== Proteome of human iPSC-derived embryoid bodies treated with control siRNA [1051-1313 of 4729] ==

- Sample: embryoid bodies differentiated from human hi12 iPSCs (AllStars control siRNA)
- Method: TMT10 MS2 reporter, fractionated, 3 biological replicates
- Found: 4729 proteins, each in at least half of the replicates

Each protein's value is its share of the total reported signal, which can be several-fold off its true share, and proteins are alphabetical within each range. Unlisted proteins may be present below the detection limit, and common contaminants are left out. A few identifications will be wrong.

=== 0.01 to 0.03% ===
{"symbol": "ABCF2", "name": "ATP-binding cassette sub-family F member 2"}
{"symbol": "ABI1", "name": "Abl interactor 1"}
{"symbol": "ACAT2", "name": "Acetyl-CoA acetyltransferase, cytosolic"}
{"symbol": "ACO1", "name": "Cytoplasmic aconitate hydratase"}
{"symbol": "ACTG1", "name": "Actin, cytoplasmic 2"}
{"symbol": "AFAP1L2", "name": "Actin filament-associated protein 1-like 2"}
{"symbol": "AHCYL1/AHCYL2", "name": "S-adenosylhomocysteine hydrolase-like protein 1"}
{"symbol": "ALDH3A2", "name": "Aldehyde dehydrogenase family 3 member A2"}
{"symbol": "ALDH4A1", "name": "Delta-1-pyrroline-5-carboxylate dehydrogenase, mitochondrial"}
{"symbol": "ALDOC", "name": "Fructose-bisphosphate aldolase C"}
{"symbol": "ANP32B", "name": "Acidic leucine-rich nuclear phosphoprotein 32 family member B"}
{"symbol": "AP1M1", "name": "AP-1 complex subunit mu-1"}
{"symbol": "APMAP", "name": "Adipocyte plasma membrane-associated protein"}
{"symbol": "APP", "name": "Amyloid-beta precursor protein"}
{"symbol": "ARF4", "name": "ADP-ribosylation factor 4"}
{"symbol": "ARFGEF1", "name": "Brefeldin A-inhibited guanine nucleotide-exchange protein 1"}
{"symbol": "ARHGAP1", "name": "Rho GTPase-activating protein 1"}
{"symbol": "ARID3B", "name": "AT-rich interactive domain-containing protein 3B"}
{"symbol": "ARMT1", "name": "Damage-control phosphatase ARMT1"}
{"symbol": "ARPC4", "name": "Actin-related protein 2/3 complex subunit 4"}
{"symbol": "ARPC5", "name": "Actin-related protein 2/3 complex subunit 5"}
{"symbol": "ASH2L", "name": "Set1/Ash2 histone methyltransferase complex subunit ASH2"}
{"symbol": "ATAD3A", "name": "ATPase family AAA domain-containing protein 3A"}
{"symbol": "ATOX1", "name": "Copper transport protein ATOX1"}
{"symbol": "ATP1B1", "name": "Sodium/potassium-transporting ATPase subunit beta-1"}
{"symbol": "ATP6V1C1", "name": "V-type proton ATPase subunit C 1"}
{"symbol": "BCCIP", "name": "BRCA2 and CDKN1A-interacting protein"}
{"symbol": "BLMH", "name": "Bleomycin hydrolase"}
{"symbol": "CAPG", "name": "Macrophage-capping protein"}
{"symbol": "CAPNS1", "name": "Calpain small subunit 1"}
{"symbol": "CAST", "name": "Calpastatin"}
{"symbol": "CBR1", "name": "Carbonyl reductase [NADPH] 1"}
{"symbol": "CCAR1", "name": "Cell division cycle and apoptosis regulator protein 1"}
{"symbol": "CCDC47", "name": "PAT complex subunit CCDC47"}
{"symbol": "CDC73", "name": "Parafibromin"}
{"symbol": "CDK11B/CDK11A", "name": "Cyclin-dependent kinase 11B"}
{"symbol": "CEBPZ", "name": "CCAAT/enhancer-binding protein zeta"}
{"symbol": "CEMIP2", "name": "Cell surface hyaluronidase CEMIP2"}
{"symbol": "CEP44", "name": "Centrosomal protein of 44 kDa"}
{"symbol": "CHERP", "name": "Calcium homeostasis endoplasmic reticulum protein"}
{"symbol": "CLASP1", "name": "CLIP-associating protein 1"}
{"symbol": "CLINT1", "name": "Clathrin interactor 1"}
{"symbol": "COLEC12", "name": "Collectin-12"}
{"symbol": "COPG2", "name": "Coatomer subunit gamma-2"}
{"symbol": "COPS3", "name": "COP9 signalosome complex subunit 3"}
{"symbol": "COPS5", "name": "COP9 signalosome complex subunit 5"}
{"symbol": "CORO1B", "name": "Coronin-1B"}
{"symbol": "COX4I1", "name": "Cytochrome c oxidase subunit 4 isoform 1, mitochondrial"}
{"symbol": "CPD", "name": "Carboxypeptidase D"}
{"symbol": "CPNE1", "name": "Copine-1"}
{"symbol": "CPSF1", "name": "Cleavage and polyadenylation specificity factor subunit 1"}
{"symbol": "CPSF2", "name": "Cleavage and polyadenylation specificity factor subunit 2"}
{"symbol": "CSK", "name": "Tyrosine-protein kinase CSK"}
{"symbol": "CSNK2B", "name": "Casein kinase II subunit beta"}
{"symbol": "CSTF2T", "name": "Cleavage stimulation factor subunit 2 tau variant"}
{"symbol": "CSTF3", "name": "Cleavage stimulation factor subunit 3"}
{"symbol": "CTSB", "name": "Cathepsin B"}
{"symbol": "CYP51A1", "name": "Lanosterol 14-alpha demethylase"}
{"symbol": "CZIB", "name": "CXXC motif containing zinc binding protein"}
{"symbol": "DDAH2", "name": "Putative hydrolase DDAH2"}
{"symbol": "DENR", "name": "Density-regulated protein"}
{"symbol": "DHX36", "name": "ATP-dependent DNA/RNA helicase DHX36"}
{"symbol": "DLGAP4", "name": "Disks large-associated protein 4"}
{"symbol": "DLST", "name": "Dihydrolipoyllysine-residue succinyltransferase component of 2-oxoglutarate dehydrogenase complex, mitochondrial"}
{"symbol": "DNAJB11", "name": "DnaJ homolog subfamily B member 11"}
{"symbol": "DNAJC9", "name": "DnaJ homolog subfamily C member 9"}
{"symbol": "DSC2", "name": "Desmocollin-2"}
{"symbol": "DTYMK", "name": "Thymidylate kinase"}
{"symbol": "DUT", "name": "Deoxyuridine 5'-triphosphate nucleotidohydrolase, mitochondrial"}
{"symbol": "DYNLL1", "name": "Dynein light chain 1, cytoplasmic"}
{"symbol": "ECH1", "name": "Delta(3,5)-Delta(2,4)-dienoyl-CoA isomerase, mitochondrial"}
{"symbol": "ECHS1", "name": "Enoyl-CoA hydratase, mitochondrial"}
{"symbol": "EEF1E1", "name": "Eukaryotic translation elongation factor 1 epsilon-1"}
{"symbol": "EIF2AK2", "name": "Interferon-induced, double-stranded RNA-activated protein kinase"}
{"symbol": "ELAC2", "name": "Zinc phosphodiesterase ELAC protein 2"}
{"symbol": "ELOB", "name": "Elongin-B"}
{"symbol": "ERC1", "name": "ELKS/Rab6-interacting/CAST family member 1"}
{"symbol": "EWSR1", "name": "RNA-binding protein EWS"}
{"symbol": "EXOSC8", "name": "Exosome complex component RRP43"}
{"symbol": "FKBP8", "name": "Peptidyl-prolyl cis-trans isomerase FKBP8"}
{"symbol": "FLII", "name": "Protein flightless-1 homolog"}
{"symbol": "FLOT2", "name": "Flotillin-2"}
{"symbol": "FNBP1L", "name": "Formin-binding protein 1-like"}
{"symbol": "FTO", "name": "Alpha-ketoglutarate-dependent dioxygenase FTO"}
{"symbol": "FTSJ3", "name": "pre-rRNA 2'-O-ribose RNA methyltransferase FTSJ3"}
{"symbol": "G3BP2", "name": "Ras GTPase-activating protein-binding protein 2"}
{"symbol": "GALNT7", "name": "N-acetylgalactosaminyltransferase 7"}
{"symbol": "GATAD2A", "name": "Transcriptional repressor p66-alpha"}
{"symbol": "GGH", "name": "Gamma-glutamyl hydrolase"}
{"symbol": "GIGYF2", "name": "GRB10-interacting GYF protein 2"}
{"symbol": "GJA1", "name": "Gap junction alpha-1 protein"}
{"symbol": "GLIPR2", "name": "Golgi-associated plant pathogenesis-related protein 1"}
{"symbol": "GRB2", "name": "Growth factor receptor-bound protein 2"}
{"symbol": "GSR", "name": "Glutathione reductase, mitochondrial"}
{"symbol": "HGS", "name": "Hepatocyte growth factor-regulated tyrosine kinase substrate"}
{"symbol": "HNRNPLL", "name": "Heterogeneous nuclear ribonucleoprotein L-like"}
{"symbol": "HP1BP3", "name": "Heterochromatin protein 1-binding protein 3"}
{"symbol": "IDI1", "name": "Isopentenyl-diphosphate Delta-isomerase 1"}
{"symbol": "ILK", "name": "Scaffold protein ILK"}
{"symbol": "ITGA5", "name": "Integrin alpha-5"}
{"symbol": "KIF2A", "name": "Kinesin-like protein KIF2A"}
{"symbol": "KPNA3", "name": "Importin subunit alpha-4"}
{"symbol": "KYAT3", "name": "Kynurenine--oxoglutarate transaminase 3"}
{"symbol": "LIG3", "name": "DNA ligase 3"}
{"symbol": "LMCD1", "name": "LIM and cysteine-rich domains protein 1"}
{"symbol": "LRPAP1", "name": "Alpha-2-macroglobulin receptor-associated protein"}
{"symbol": "LUC7L3", "name": "Luc7-like protein 3"}
{"symbol": "LYAR", "name": "Cell growth-regulating nucleolar protein"}
{"symbol": "MAD2L1", "name": "Mitotic spindle assembly checkpoint protein MAD2A"}
{"symbol": "MAP2K2", "name": "Dual specificity mitogen-activated protein kinase kinase 2"}
{"symbol": "MAPK1", "name": "Mitogen-activated protein kinase 1"}
{"symbol": "MESD", "name": "LRP chaperone MESD"}
{"symbol": "METAP1", "name": "Methionine aminopeptidase 1"}
{"symbol": "METAP2", "name": "Methionine aminopeptidase 2"}
{"symbol": "MIA3", "name": "Transport and Golgi organization protein 1 homolog"}
{"symbol": "MIF", "name": "Macrophage migration inhibitory factor"}
{"symbol": "MOV10", "name": "Helicase MOV-10"}
{"symbol": "MRC2", "name": "C-type mannose receptor 2"}
{"symbol": "MRE11", "name": "Double-strand break repair protein MRE11"}
{"symbol": "MRPL1", "name": "Large ribosomal subunit protein uL1m"}
{"symbol": "MRPL3", "name": "Large ribosomal subunit protein uL3m"}
{"symbol": "MRPS9", "name": "Small ribosomal subunit protein uS9m"}
{"symbol": "MSI1", "name": "RNA-binding protein Musashi homolog 1"}
{"symbol": "MTA1", "name": "Metastasis-associated protein MTA1"}
{"symbol": "MTA2", "name": "Metastasis-associated protein MTA2"}
{"symbol": "MTDH", "name": "Protein LYRIC"}
{"symbol": "MYDGF", "name": "Myeloid-derived growth factor"}
{"symbol": "MYL6", "name": "Myosin light polypeptide 6"}
{"symbol": "NAA10", "name": "N-alpha-acetyltransferase 10"}
{"symbol": "NCBP1", "name": "Nuclear cap-binding protein subunit 1"}
{"symbol": "NCSTN", "name": "Nicastrin"}
{"symbol": "NIFK", "name": "MKI67 FHA domain-interacting nucleolar phosphoprotein"}
{"symbol": "NIT2", "name": "Omega-amidase NIT2"}
{"symbol": "NOL11", "name": "Nucleolar protein 11"}
{"symbol": "NOL6", "name": "Nucleolar protein 6"}
{"symbol": "NPC2", "name": "NPC intracellular cholesterol transporter 2"}
{"symbol": "NT5C2", "name": "Cytosolic purine 5'-nucleotidase"}
{"symbol": "NT5DC1", "name": "5'-nucleotidase domain-containing protein 1"}
{"symbol": "NUDT21", "name": "Cleavage and polyadenylation specificity factor subunit 5"}
{"symbol": "NUFIP2", "name": "FMR1-interacting protein NUFIP2"}
{"symbol": "NUP107", "name": "Nuclear pore complex protein Nup107"}
{"symbol": "NUP155", "name": "Nuclear pore complex protein Nup155"}
{"symbol": "NUP160", "name": "Nuclear pore complex protein Nup160"}
{"symbol": "NUP214", "name": "Nuclear pore complex protein Nup214"}
{"symbol": "NUP88", "name": "Nuclear pore complex protein Nup88"}
{"symbol": "OGA", "name": "Protein O-GlcNAcase"}
{"symbol": "OGDH", "name": "2-oxoglutarate dehydrogenase complex component E1"}
{"symbol": "OSBP", "name": "Oxysterol-binding protein 1"}
{"symbol": "PABPN1", "name": "Polyadenylate-binding protein 2"}
{"symbol": "PAF1", "name": "RNA polymerase II-associated factor 1 homolog"}
{"symbol": "PAK1", "name": "Serine/threonine-protein kinase PAK 1"}
{"symbol": "PALS2", "name": "Protein PALS2"}
{"symbol": "PARVA", "name": "Alpha-parvin"}
{"symbol": "PCMT1", "name": "Protein-L-isoaspartate(D-aspartate) O-methyltransferase"}
{"symbol": "PCNP", "name": "PEST proteolytic signal-containing nuclear protein"}
{"symbol": "PDCD5", "name": "Programmed cell death protein 5"}
{"symbol": "PDXDC1", "name": "Pyridoxal-dependent decarboxylase domain-containing protein 1"}
{"symbol": "PES1", "name": "Pescadillo homolog"}
{"symbol": "PFDN2", "name": "Prefoldin subunit 2"}
{"symbol": "PFDN5", "name": "Prefoldin subunit 5"}
{"symbol": "PFDN6", "name": "Prefoldin subunit 6"}
{"symbol": "PGM2", "name": "Phosphopentomutase"}
{"symbol": "PHF5A", "name": "PHD finger-like domain-containing protein 5A"}
{"symbol": "PITPNB", "name": "Phosphatidylinositol transfer protein beta isoform"}
{"symbol": "PLD3", "name": "5'-3' exonuclease PLD3"}
{"symbol": "PLOD2", "name": "Procollagen-lysine,2-oxoglutarate 5-dioxygenase 2"}
{"symbol": "PLOD3", "name": "Multifunctional procollagen lysine hydroxylase and glycosyltransferase LH3"}
{"symbol": "POLDIP3", "name": "Polymerase delta-interacting protein 3"}
{"symbol": "PPA2", "name": "Inorganic pyrophosphatase 2, mitochondrial"}
{"symbol": "PPP6R3", "name": "Serine/threonine-protein phosphatase 6 regulatory subunit 3"}
{"symbol": "PRPF4", "name": "U4/U6 small nuclear ribonucleoprotein Prp4"}
{"symbol": "PRPS1/PRPS1L1", "name": "Ribose-phosphate pyrophosphokinase 1"}
{"symbol": "PRRC2A", "name": "Protein PRRC2A"}
{"symbol": "PRTG", "name": "Protogenin"}
{"symbol": "PSMB2", "name": "Proteasome subunit beta type-2"}
{"symbol": "PSMB4", "name": "Proteasome subunit beta type-4"}
{"symbol": "PSMB5", "name": "Proteasome subunit beta type-5"}
{"symbol": "PSMB6", "name": "Proteasome subunit beta type-6"}
{"symbol": "PSMD5", "name": "26S proteasome non-ATPase regulatory subunit 5"}
{"symbol": "PTPRD", "name": "Receptor-type tyrosine-protein phosphatase delta"}
{"symbol": "PTRHD1", "name": "Putative peptidyl-tRNA hydrolase PTRHD1"}
{"symbol": "PUS7", "name": "Pseudouridylate synthase 7 homolog"}
{"symbol": "PYCR1", "name": "Pyrroline-5-carboxylate reductase 1, mitochondrial"}
{"symbol": "QPRT", "name": "Nicotinate-nucleotide pyrophosphorylase [carboxylating]"}
{"symbol": "RAB10", "name": "Ras-related protein Rab-10"}
{"symbol": "RAB18", "name": "Ras-related protein Rab-18"}
{"symbol": "RAP1GDS1", "name": "Rap1 GTPase-GDP dissociation stimulator 1"}
{"symbol": "RBM12", "name": "RNA-binding protein 12"}
{"symbol": "RBMS1", "name": "RNA-binding motif, single-stranded-interacting protein 1"}
{"symbol": "REXO2", "name": "Oligoribonuclease, mitochondrial"}
{"symbol": "RFC4", "name": "Replication factor C subunit 4"}
{"symbol": "RHEB", "name": "GTP-binding protein Rheb"}
{"symbol": "RNMT", "name": "mRNA cap guanine-N(7) methyltransferase"}
{"symbol": "ROCK1", "name": "Rho-associated protein kinase 1"}
{"symbol": "RPL22", "name": "Large ribosomal subunit protein eL22"}
{"symbol": "RPL31", "name": "Large ribosomal subunit protein eL31"}
{"symbol": "RPL38", "name": "Large ribosomal subunit protein eL38"}
{"symbol": "RPS14", "name": "Small ribosomal subunit protein uS11"}
{"symbol": "RPS27", "name": "Small ribosomal subunit protein eS27"}
{"symbol": "RPS6KA3", "name": "Ribosomal protein S6 kinase alpha-3"}
{"symbol": "RRM2", "name": "Ribonucleoside-diphosphate reductase subunit M2"}
{"symbol": "RRP12", "name": "RRP12-like protein"}
{"symbol": "SACM1L", "name": "Phosphatidylinositol-3-phosphatase SAC1"}
{"symbol": "SAMM50", "name": "Sorting and assembly machinery component 50 homolog"}
{"symbol": "SAP18", "name": "Histone deacetylase complex subunit SAP18"}
{"symbol": "SART1", "name": "U4/U6.U5 tri-snRNP-associated protein 1"}
{"symbol": "SCYL1", "name": "N-terminal kinase-like protein"}
{"symbol": "SDHA", "name": "Succinate dehydrogenase [ubiquinone] flavoprotein subunit, mitochondrial"}
{"symbol": "SEC23B", "name": "Protein transport protein Sec23B"}
{"symbol": "SEPHS1", "name": "Selenide, water dikinase 1"}
{"symbol": "SF3A3", "name": "Splicing factor 3A subunit 3"}
{"symbol": "SFXN1", "name": "Sideroflexin-1"}
{"symbol": "SGPL1", "name": "Sphingosine-1-phosphate lyase 1"}
{"symbol": "SGTA", "name": "Small glutamine-rich tetratricopeptide repeat-containing protein alpha"}
{"symbol": "SKIC8", "name": "Superkiller complex protein 8"}
{"symbol": "SLC25A1", "name": "Tricarboxylate transport protein, mitochondrial"}
{"symbol": "SLC2A1", "name": "Solute carrier family 2, facilitated glucose transporter member 1"}
{"symbol": "SLTM", "name": "SAFB-like transcription modulator"}
{"symbol": "SMARCAD1", "name": "SWI/SNF-related matrix-associated actin-dependent regulator of chromatin subfamily A containing DEAD/H box 1"}
{"symbol": "SMS", "name": "Spermine synthase"}
{"symbol": "SNRPB2", "name": "U2 small nuclear ribonucleoprotein B''"}
{"symbol": "SNRPD3", "name": "Small nuclear ribonucleoprotein Sm D3"}
{"symbol": "SNU13", "name": "NHP2-like protein 1"}
{"symbol": "SOD1", "name": "Superoxide dismutase [Cu-Zn]"}
{"symbol": "SRI", "name": "Sorcin"}
{"symbol": "SRM", "name": "Spermidine synthase"}
{"symbol": "STAT1", "name": "Signal transducer and activator of transcription 1-alpha/beta"}
{"symbol": "STAU1", "name": "Double-stranded RNA-binding protein Staufen homolog 1"}
{"symbol": "STK26", "name": "Serine/threonine-protein kinase 26"}
{"symbol": "STRN", "name": "Striatin"}
{"symbol": "SUMO1", "name": "Small ubiquitin-related modifier 1"}
{"symbol": "SUPT5H", "name": "Transcription elongation factor SPT5"}
{"symbol": "SUPT6H", "name": "Transcription elongation factor SPT6"}
{"symbol": "TARDBP", "name": "TAR DNA-binding protein 43"}
{"symbol": "TBL1XR1", "name": "F-box-like/WD repeat-containing protein TBL1XR1"}
{"symbol": "TBL2", "name": "Transducin beta-like protein 2"}
{"symbol": "TFAM", "name": "Transcription factor A, mitochondrial"}
{"symbol": "THOP1", "name": "Thimet oligopeptidase"}
{"symbol": "TIA1", "name": "Cytotoxic granule associated RNA binding protein TIA1"}
{"symbol": "TIMM44", "name": "Mitochondrial import inner membrane translocase subunit TIM44"}
{"symbol": "TLE3", "name": "Transducin-like enhancer protein 3"}
{"symbol": "TMED10", "name": "Transmembrane emp24 domain-containing protein 10"}
{"symbol": "TMX1", "name": "Thioredoxin-related transmembrane protein 1"}
{"symbol": "TSFM", "name": "Elongation factor Ts, mitochondrial"}
{"symbol": "TXLNA", "name": "Alpha-taxilin"}
{"symbol": "TXNDC17", "name": "Thioredoxin domain-containing protein 17"}
{"symbol": "U2AF1", "name": "Splicing factor U2AF 35 kDa subunit"}
{"symbol": "UBA3", "name": "NEDD8-activating enzyme E1 catalytic subunit"}
{"symbol": "UBE2H", "name": "Ubiquitin-conjugating enzyme E2 H"}
{"symbol": "UBE2K", "name": "Ubiquitin-conjugating enzyme E2 K"}
{"symbol": "UBE2N/UBE2NL", "name": "Ubiquitin-conjugating enzyme E2 N"}
{"symbol": "UBE2O", "name": "(E3-independent) E2 ubiquitin-conjugating enzyme"}
{"symbol": "UQCRB", "name": "Cytochrome b-c1 complex subunit 7"}
{"symbol": "USP15", "name": "Ubiquitin carboxyl-terminal hydrolase 15"}
{"symbol": "VAT1", "name": "Synaptic vesicle membrane protein VAT-1 homolog"}
{"symbol": "VAT1L", "name": "Synaptic vesicle membrane protein VAT-1 homolog-like"}
{"symbol": "WDR18", "name": "WD repeat-containing protein 18"}
{"symbol": "WDR36", "name": "WD repeat-containing protein 36"}
{"symbol": "WDR43", "name": "WD repeat-containing protein 43"}
{"symbol": "WLS", "name": "Protein wntless homolog"}
{"symbol": "YLPM1", "name": "YLP motif-containing protein 1"}
{"symbol": "ZFR", "name": "Zinc finger RNA-binding protein"}
{"symbol": "ZMYM2", "name": "Zinc finger MYM-type protein 2"}